EFHD2 – EF-hand domain-containing protein D2 in Bos taurus [A5D7A0]

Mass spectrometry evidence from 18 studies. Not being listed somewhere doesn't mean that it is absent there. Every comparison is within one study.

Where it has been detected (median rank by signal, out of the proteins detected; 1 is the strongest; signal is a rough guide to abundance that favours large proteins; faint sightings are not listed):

soft palate epithelial cells (Bos taurus with Foot-and-mouth disease virus) | #290 of 2400 (1 study)
myoblasts | #570 of 4800 (1 study)
rumen wall | #210 of 560 (1 study)
kidney | #880 of 5200 (1 study)
milk somatic cells | #490 of 1500 (1 study)
granulosa cells | #820 of 4100 (1 study)
testis | #910 of 4400 (1 study)
rumen epithelium | #790 of 3000 (1 study)
corpus luteum | #660 of 1700 (1 study)
arcuate nucleus | #1100 of 4300 (1 study)
endometrial epithelial cells | #710 of 1700 (1 study)
submandibular gland | #980 of 3100 (1 study)
blastocyst | #860 of 2300 (1 study)
MDBK cells (Bos taurus with Caprine alphaherpesvirus 1) | #1000 of 3100 (1 study)
MDBK cells | #1000 of 3100 (1 study)
anterior pituitary | #1700 of 3800 (1 study)

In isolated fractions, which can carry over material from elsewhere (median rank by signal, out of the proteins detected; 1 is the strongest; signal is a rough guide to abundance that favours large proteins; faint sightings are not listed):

BL20 cells, extracellular vesicles (Bos taurus with Theileria annulata) | #150 of 810 (1 study)

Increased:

estrous cycle day >18 vs day 13-17 (regression), in corpus luteum of German Fleckvieh dairy cows: 2x (n=8)
blastocyst vs 8-12 cell stage, in pools of 4 in vivo-developed embryos from Holstein donor cows: 8.6x (n=4)

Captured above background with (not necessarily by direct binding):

anti-alpha4s pull-down vs OX8 control antibody pull-down, in immunoprecipitates from bovine testis: 7.1x (n=4)